## Bos taurus WDR77 (Methylosome protein WDR77) [Q5E9I7]

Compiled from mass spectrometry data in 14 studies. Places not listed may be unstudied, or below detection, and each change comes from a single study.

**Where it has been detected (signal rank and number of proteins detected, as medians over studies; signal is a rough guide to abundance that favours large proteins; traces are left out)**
* submandibular gland; no. 1100 of 3100 (1 study)
* arcuate nucleus; no. 1300 of 4300 (1 study)
* skeletal muscle; no. 660 of 940 (1 study)
* sperm; no. 1000 of 2100 (2 studies, 980 to 1000)
* testis; no. 1800 of 4400 (1 study)
* blastocyst; no. 1300 of 2300 (1 study)
* MDBK cells (Bos taurus with Caprine alphaherpesvirus 1); no. 1800 of 3100 (1 study)
* MDBK cells; no. 1800 of 3100 (1 study)
* anterior pituitary; no. 2200 of 3800 (1 study)
* rumen epithelium; no. 2000 of 3000 (1 study)
* granulosa cells; no. 2300 of 4100 (1 study)
* myoblasts; no. 2800 of 4800 (1 study)
* kidney; no. 3100 of 5200 (1 study)

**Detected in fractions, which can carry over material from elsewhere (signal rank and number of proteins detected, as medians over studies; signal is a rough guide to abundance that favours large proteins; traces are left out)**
* ovarian cortex, decellularized extracellular matrix; no. 500 of 1900 (1 study)
* oviduct, decellularized extracellular matrix; no. 640 of 2500 (1 study)

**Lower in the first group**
* conventional differentiation medium vs undifferentiated myoblasts in myoblast medium [primary bovine myoblast lines derived from skeletal muscle and expanded in culture]: 1.7-fold (n=2)